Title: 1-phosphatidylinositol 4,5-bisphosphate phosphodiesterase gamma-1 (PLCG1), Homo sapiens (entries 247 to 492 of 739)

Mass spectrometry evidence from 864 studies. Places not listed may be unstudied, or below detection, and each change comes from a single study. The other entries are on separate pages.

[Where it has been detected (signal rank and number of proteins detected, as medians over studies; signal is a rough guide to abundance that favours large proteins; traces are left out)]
bronchial epithelial cells [rank 1900 of 5500 (1 study)]
articular chondrocytes [rank 2300 of 7200 (1 study)]
A549 cells (Homo sapiens with Simian adenovirus Y25 with Severe acute respiratory syndrome coronavirus 2) [rank 2100 of 6400 (1 study)]
Hs 578T cells [rank 2000 of 5600 (2 studies, 940 to 3100)]
skeletal muscle fibers [rank 1500 of 3200 (1 study)]
Caco-2 cells [rank 1900 of 5200 (5 studies, 910 to 2800)]
regulatory T cells [rank 1500 of 3100 (1 study)]
iPS cells [rank 1700 of 3800 (4 studies, 1400 to 2200)]
MDA-MB-468 cells [rank 2100 of 6200 (4 studies, 1800 to 3800)]
SW480 cells [rank 2300 of 7400 (6 studies, 1200 to 3200)]
LNCaP AI cells [rank 2200 of 6700 (1 study)]
cultured breast cell line [rank 2300 of 6900 (1 study)]
Burkitt lymphoma tumor [rank 1900 of 4900 (1 study)]
iPSC-derived cardiac cells [rank 2200 of 6800 (1 study)]
VL-17A cells [rank 2100 of 6100 (1 study)]
Hs 766T cells [rank 1400 of 2700 (1 study)]
T-REx-293 cells [rank 2300 of 7100 (2 studies, 1900 to 2600)]
pancreatic stellate cells [rank 1800 of 4200 (1 study)]
choroid plexus organoids [rank 2200 of 6300 (1 study)]
Ishikawa cells [rank 2000 of 5400 (2 studies, 1500 to 2500)]
IMR-32 cells [rank 1500 of 3200 (1 study)]
cortical plate [rank 1400 of 2600 (1 study)]
sensorimotor cortex [rank 1600 of 3200 (1 study)]
cultured cancer cells [rank 2500 of 8300 (1 study)]
NCI-H1650 cells [rank 1600 of 3300 (1 study)]
coronary artery smooth muscle cells [rank 1700 of 3800 (1 study)]
293T cells (Homo sapiens with Severe acute respiratory syndrome coronavirus 2) [rank 2400 of 7600 (1 study)]
EA.hy926 cells [rank 2400 of 7900 (2 studies, 2200 to 2700)]
IMR-90 cells [rank 2400 of 7500 (1 study)]
293T cells [rank 2400 of 7600 (1 study)]
HPNE cells [rank 2000 of 4900 (1 study)]
bronchial epithelial cells (Homo sapiens with Severe acute respiratory syndrome coronavirus 2) [rank 2000 of 5400 (1 study)]
A1847 cells [rank 1900 of 4400 (1 study)]
frontal cortex [rank 1800 of 3900 (4 studies, 1300 to 2500)]
NCH82 cells [rank 1400 of 2600 (1 study)]
bronchial epithelial cells (Homo sapiens with Severe acute respiratory syndrome-related coronavirus) [rank 2100 of 5400 (1 study)]
A2780 cells [rank 2400 of 7300 (3 studies, 2100 to 2400)]
OECM-1 cells [rank 2300 of 6700 (1 study)]
fibroblasts [rank 2400 of 7000 (4 studies, 1100 to 4200)]
patient-derived glioblastoma cells [rank 1800 of 4100 (1 study)]
teratoma [rank 1700 of 3400 (1 study)]
ventricular zone [rank 1400 of 2600 (1 study)]
A549-ACE2 cells [rank 2100 of 5700 (2 studies, 2000 to 2300)]
SD-1 cells [rank 2100 of 5700 (1 study)]
prostate cancer cells [rank 2800 of 9600 (1 study)]
brainstem organoids [rank 1600 of 3000 (1 study)]
NCI-H660 cells [rank 2800 of 9500 (1 study)]
PNT1A cells [rank 2100 of 5300 (1 study)]
WaGa cells (Homo sapiens with Merkel cell polyomavirus) [rank 1800 of 4200 (1 study)]
HepAD38 cells [rank 1900 of 4400 (1 study)]
tumor pericytes [rank 2100 of 5600 (1 study)]
testis [rank 2200 of 5700 (1 study)]
Expi293F cells [rank 1700 of 3400 (1 study)]
T2 cells [rank 2000 of 4700 (1 study)]
SUM159PT cells [rank 2200 of 5600 (5 studies, 1400 to 3600)]
Huh7 cells [rank 2500 of 7400 (9 studies, middle half 1600 to 3000)]
HMy2.C1R cells [rank 2600 of 7700 (1 study)]
HaCaT cells [rank 2700 of 8400 (3 studies, 2100 to 4400)]
ARPE-19 cells [rank 2400 of 6600 (2 studies, 2300 to 2500)]
MFM223 and MDA-MB-231 cells [rank 2400 of 6900 (1 study)]
MIA PaCa-2 cells [rank 2300 of 6100 (7 studies, 980 to 3900)]
bone marrow mesenchymal stromal cells [rank 2200 of 5800 (1 study)]
DAOY cells [rank 2300 of 5900 (2 studies, 2100 to 2400)]
UMRC-2 cells [rank 1400 of 2400 (1 study)]
SK-OV-3 cells [rank 2000 of 4800 (3 studies, 1400 to 2500)]
lymphoma cell lines [rank 2800 of 9100 (1 study)]
CD4+ CAR-T cells [rank 2100 of 5100 (1 study)]
naive pluripotent stem cells [rank 1900 of 4300 (1 study)]
AC16 cells [rank 2400 of 6500 (2 studies, 1900 to 2900)]
U1 cells (Homo sapiens with Human immunodeficiency virus 1) [rank 2400 of 6400 (1 study)]
substantia nigra [rank 2100 of 5000 (2 studies, 2000 to 2200)]
double-positive cells [rank 2300 of 5800 (1 study)]
lung microvascular endothelial cells [rank 2000 of 4600 (1 study)]
dorsolateral prefrontal cortex [rank 1600 of 2800 (1 study)]
PC-3 and PC-3M cells [rank 1500 of 2600 (1 study)]
dental pulp stem cells [rank 2000 of 4400 (1 study)]
K562 cells [rank 2400 of 6500 (18 studies, middle half 1600 to 2700)]
Huh7 cells (Homo sapiens with MERS coronavirus) [rank 2500 of 6900 (1 study)]
OKF6/TERT1 cells [rank 1900 of 4100 (1 study)]
peripheral blood mononuclear cells [rank 2400 of 6100 (4 studies, 1700 to 3800)]
pancreatic cancer cells [rank 2600 of 7000 (2 studies, 2100 to 3000)]
BT-20 cells [rank 2400 of 6000 (2 studies, 2000 to 2800)]
pluripotent stem cells [rank 2300 of 5600 (1 study)]
IGROV1 cells [rank 2200 of 5200 (1 study)]
OMM2.5 cells [rank 1800 of 3400 (1 study)]
adrenal gland [rank 2600 of 6900 (2 studies, 2500 to 2600)]
Huh1 cells [rank 2300 of 5900 (2 studies, 1000 to 3600)]
LP-1 cells [rank 2800 of 8100 (1 study)]
VCaP cells [rank 2400 of 6300 (2 studies, 2400 to 2500)]
cancer-associated fibroblasts [rank 2500 of 6700 (2 studies, 1700 to 3300)]
temporal cortex [rank 2100 of 4800 (2 studies, 1900 to 2400)]
SUIT-2 cells [rank 1500 of 2500 (1 study)]
SU-DIPGXIII cells [rank 1600 of 2600 (1 study)]
OCI cells [rank 1600 of 2600 (1 study)]
GP2d cells [rank 2400 of 6200 (1 study)]
ChiPS4 cells [rank 1900 of 3900 (1 study)]
Caco-2 cells (Homo sapiens with Severe acute respiratory syndrome coronavirus 2) [rank 2200 of 5100 (4 studies, 1500 to 2800)]
bone marrow stromal stem cells [rank 1900 of 3700 (1 study)]
Huh7 cells (Homo sapiens with Severe acute respiratory syndrome coronavirus 2) [rank 2700 of 7600 (1 study)]
cholangiocytes [rank 2700 of 7500 (1 study)]
HPDE cells [rank 1600 of 2500 (1 study)]
ERα-CALUX cells [rank 2200 of 4700 (1 study)]
MM.1S cells [rank 2500 of 6100 (6 studies, 1400 to 3900)]
HL-60 cells [rank 2400 of 5500 (4 studies, 1700 to 3600)]
A549 cells (Homo sapiens with Influenza B virus) [rank 2300 of 5300 (1 study)]
colon cancer cells [rank 2500 of 6100 (1 study)]
Merkel cell carcinoma xenograft tumor (Homo sapiens with Mus musculus) [rank 3300 of 11000 (1 study)]
A549 cells [rank 2700 of 7300 (18 studies, middle half 2100 to 3700)]
premotor cortex [rank 2000 of 3700 (1 study)]
liver metastasis [rank 2700 of 7000 (1 study)]
lung adenocarcinoma cells [rank 2700 of 7100 (2 studies, 2600 to 2900)]
HFF-1 cells [rank 2400 of 5400 (3 studies, 2200 to 3300)]
hepatic stellate cells [rank 2600 of 6400 (1 study)]
DKFZ-BT40 cells [rank 2400 of 5600 (1 study)]
melanoma tumor [rank 1700 of 2700 (1 study)]
intrahepatic cholangiocarcinoma cell lines [rank 1700 of 2700 (1 study)]
BeWo b30 cells [rank 2100 of 4000 (1 study)]
OMM2.3 cells [rank 1900 of 3300 (1 study)]
astrocytes [rank 2300 of 4800 (2 studies, 1700 to 2800)]
hepatic progenitor cells [rank 1900 of 3400 (1 study)]
HK-2 cells (Homo sapiens with Severe acute respiratory syndrome coronavirus 2) [rank 2200 of 4300 (1 study)]
RS4;11 cells [rank 2500 of 5800 (1 study)]
CD8+ T cell clones [rank 1800 of 2800 (1 study)]
neurons [rank 2500 of 5800 (1 study)]
skin [rank 2100 of 4100 (2 studies, 850 to 3400)]
synovial fibroblasts [rank 2600 of 6000 (1 study)]
KM12C cells [rank 2700 of 6800 (1 study)]
OVSAHO cells [rank 2300 of 5000 (1 study)]
NCI-H1568 cells [rank 2800 of 7200 (1 study)]
thoracic aorta [rank 2800 of 6800 (1 study)]
pancreatic duct-like organoids [rank 2400 of 5200 (2 studies, 1900 to 3000)]
NCI-H838 cells [rank 1900 of 3100 (1 study)]
meninges [rank 1600 of 2400 (1 study)]
brainstem [rank 2100 of 4000 (1 study)]
WPMY-1 cells [rank 1900 of 3100 (1 study)]
valve interstitial cells [rank 2900 of 7600 (1 study)]
SKM-1 cells [rank 2600 of 6000 (1 study)]
dermal fibroblasts [rank 2600 of 5800 (6 studies, 2000 to 3500)]
cerebellum [rank 2000 of 3500 (4 studies, 730 to 2100)]
A549 cells (Homo sapiens with Severe acute respiratory syndrome coronavirus 2) [rank 2600 of 6000 (2 studies, 2200 to 3100)]
colorectal cancer organoids [rank 2700 of 6300 (2 studies, 2500 to 2900)]
HCT116 cells [rank 2800 of 6700 (16 studies, middle half 2200 to 3800)]
pericytes [rank 2800 of 6500 (1 study)]
SIG-M5 cells [rank 2600 of 5800 (1 study)]
high-grade glioma [rank 2000 of 3500 (2 studies, 1200 to 2800)]
PSN1 cells [rank 3300 of 8900 (1 study)]
RPE1 cells [rank 2500 of 5100 (2 studies, 2100 to 2800)]
hippocampus [rank 2300 of 4200 (3 studies, 730 to 2700)]
Mono-Mac-6 cells [rank 2700 of 6000 (1 study)]
aortic smooth muscle cells [rank 2500 of 5300 (1 study)]
KGN cells [rank 2400 of 4600 (2 studies, 1400 to 3300)]
gingival fibroblasts (Homo sapiens with Human alphaherpesvirus 1) [rank 2500 of 5200 (1 study)]
HBEC3-KT cells [rank 2400 of 4600 (1 study)]
A431 cells [rank 3200 of 8000 (2 studies, 1700 to 4600)]
organotypic epidermis [rank 2900 of 6700 (1 study)]
BT-474 cells [rank 2800 of 6100 (3 studies, 2100 to 4300)]
pericytes (Homo sapiens with Human immunodeficiency virus 1 with Severe acute respiratory syndrome coronavirus 2) [rank 2900 of 6500 (1 study)]
HaCaT cells (Homo sapiens with Human alphaherpesvirus 1) [rank 2700 of 5800 (1 study)]
SK-MEL-239 cells [rank 2500 of 4700 (1 study)]
pericytes (Homo sapiens with Severe acute respiratory syndrome coronavirus 2) [rank 2900 of 6500 (1 study)]
keratinocytes [rank 2300 of 4200 (3 studies, 760 to 2700)]
SNU-C5 cells (Homo sapiens with Escherichia coli) [rank 3400 of 9100 (1 study)]
iPSC-derived cardioids [rank 2400 of 4600 (1 study)]
ECRF24 cells [rank 2100 of 3300 (1 study)]
ME-1 cells [rank 2700 of 5800 (1 study)]
OE33 cells [rank 2700 of 5500 (1 study)]
RCC4 cells [rank 2900 of 6300 (1 study)]
myocardium [rank 2800 of 6000 (1 study)]
fibroblasts (Homo sapiens with Human betaherpesvirus 5) [rank 3000 of 6900 (1 study)]
lung [rank 3100 of 7300 (4 studies, 2900 to 3900)]
THP-1 cells [rank 2900 of 6100 (7 studies, 2400 to 4000)]
SNU-387 cells [rank 2900 of 6300 (2 studies, 2300 to 3500)]
tonsil [rank 2600 of 5000 (1 study)]
HFF-1 cells (Homo sapiens with Monkeypox virus) [rank 2000 of 3000 (1 study)]
olfactory bulb [rank 2200 of 3300 (1 study)]
BE(2)-C cells [rank 2800 of 5400 (2 studies, 2300 to 3200)]
MKL-1 cells (Homo sapiens with Merkel cell polyomavirus) [rank 2400 of 3900 (1 study)]
SNU-C5 cells [rank 3400 of 8000 (1 study)]
SK-N-BE(2)-C cells [rank 2600 of 4700 (1 study)]
LNCaP cells [rank 3000 of 6400 (4 studies, 2300 to 3900)]
astrocytes (Homo sapiens with Severe acute respiratory syndrome coronavirus 2) [rank 2800 of 5600 (1 study)]
internal thoracic artery endothelial cells [rank 2100 of 3000 (1 study)]
SK-N-SH cells (Homo sapiens with Japanese encephalitis virus) [rank 2100 of 3200 (1 study)]
JHOC-5 cells [rank 3100 of 6900 (2 studies, 2500 to 3800)]
SK-N-SH cells (Homo sapiens with West Nile virus) [rank 2200 of 3200 (1 study)]
granulosa cells [rank 2600 of 4600 (1 study)]
THP-1 macrophages (Homo sapiens with Vaccinia virus) [rank 3200 of 7200 (1 study)]
trophectoderm stem cells [rank 2100 of 3000 (1 study)]
pancreatic tumor [rank 3500 of 8200 (2 studies, 3300 to 3700)]
motor cortex [rank 2100 of 3000 (1 study)]
interventricular septum [rank 2800 of 5400 (1 study)]
kidney [rank 2800 of 5400 (2 studies, 2700 to 3000)]
head and neck squamous cell carcinoma tumor [rank 3700 of 9200 (1 study)]
iPSC-derived retinal pigment epithelium [rank 3400 of 7600 (1 study)]
THP-1 macrophages [rank 3300 of 7100 (1 study)]
Huh7 xenograft tumor (Homo sapiens with Mus musculus) [rank 2600 of 4400 (1 study)]
stem cell-derived cardiomyocyte aggregates [rank 2500 of 4000 (1 study)]
MDA-MB-415 cells [rank 2500 of 4000 (1 study)]
HGEK-16 gingival keratinocytes (Homo sapiens with Aggregatibacter aphrophilus with Aggregatibacter actinomycetemcomitans) [rank 2300 of 3300 (1 study)]
bone marrow mesenchymal progenitor cells [rank 2300 of 3500 (1 study)]
SK-N-SH cells [rank 2300 of 3300 (1 study)]
LGG275 astrocytoma cells [rank 2900 of 5300 (1 study)]
trophoblast stem cells [rank 2800 of 5200 (2 studies, 2000 to 3700)]
HFF-1 cells (Homo sapiens with Human betaherpesvirus 5) [rank 2800 of 5100 (1 study)]
HGEK-16 gingival keratinocytes (Homo sapiens with Aggregatibacter actinomycetemcomitans) [rank 2300 of 3300 (1 study)]
2102Ep cells [rank 2200 of 3200 (1 study)]
PANC-1 cells [rank 3400 of 7200 (4 studies, 2200 to 3700)]
HGEK-16 gingival keratinocytes (Homo sapiens with Aggregatibacter aphrophilus) [rank 2300 of 3300 (1 study)]
differentiated neurons [rank 2200 of 3200 (1 study)]
right atrium [rank 2900 of 5200 (2 studies, 2300 to 3400)]
KBM-7 cells [rank 3500 of 7500 (1 study)]
astrocytes (Homo sapiens with Human immunodeficiency virus 1 with Severe acute respiratory syndrome coronavirus 2) [rank 3000 of 5600 (1 study)]
iPSC-derived midbrain dopaminergic neurons [rank 3300 of 6800 (2 studies, 2500 to 4000)]
HD-MB03 cells [rank 2600 of 4300 (2 studies, 2300 to 3000)]
KYSE-270 cells [rank 3600 of 8300 (1 study)]
DLD-1 cells [rank 3500 of 7800 (4 studies, 1600 to 4100)]
myoblasts [rank 2300 of 3400 (1 study)]
OCI-AML3 cells [rank 3100 of 6000 (1 study)]
Flp-In T-REx 293 cells [rank 3700 of 8300 (1 study)]
lung tumor [rank 3300 of 6600 (3 studies, 3300 to 3900)]
occipital cortex [rank 2500 of 3800 (1 study)]
iPSC-derived macrophages [rank 3900 of 9100 (1 study)]
SCaBER cells [rank 3000 of 5400 (1 study)]
subcutaneous adipose tissue [rank 2600 of 3900 (1 study)]
Calu-3 cells (Homo sapiens with Severe acute respiratory syndrome coronavirus 2) [rank 3500 of 7400 (3 studies, 3400 to 4000)]
breast tumor [rank 2900 of 4900 (3 studies, 2200 to 2900)]
KM12SM cells [rank 3300 of 6700 (1 study)]
prostate cancer organoids [rank 3400 of 7100 (1 study)]
NCI-H292 cells [rank 3200 of 6000 (1 study)]
SW480 and SW620 cells [rank 2500 of 3700 (1 study)]
parietal cortex [rank 2500 of 3700 (1 study)]
breast [rank 3300 of 6600 (2 studies, 2300 to 4400)]
KM12L4a cells [rank 3100 of 5600 (1 study)]
TT cells [rank 3700 of 8100 (1 study)]
NBL-S cells [rank 2600 of 3900 (1 study)]
SW1463 cells [rank 3900 of 8600 (1 study)]
HLE-B3 cells [rank 2900 of 4600 (1 study)]
intestinal epithelial cell monolayers [rank 3100 of 5500 (1 study)]
intestinal organoid monolayers (Homo sapiens with microbial community) [rank 3400 of 6300 (1 study)]
MCF10A cells [rank 3600 of 7200 (5 studies, 860 to 4700)]
ovarian tumor [rank 3800 of 8100 (2 studies, 3500 to 4200)]
OCI-AML2 cells [rank 3300 of 6100 (1 study)]
stem cell-derived islets [rank 2900 of 4700 (1 study)]
peripheral blood AML blasts [rank 3200 of 5500 (1 study)]
colon organoids [rank 3100 of 5400 (2 studies, 1900 to 4400)]
A549 cells (Homo sapiens with Influenza A virus) [rank 3600 of 7100 (4 studies, 3000 to 4200)]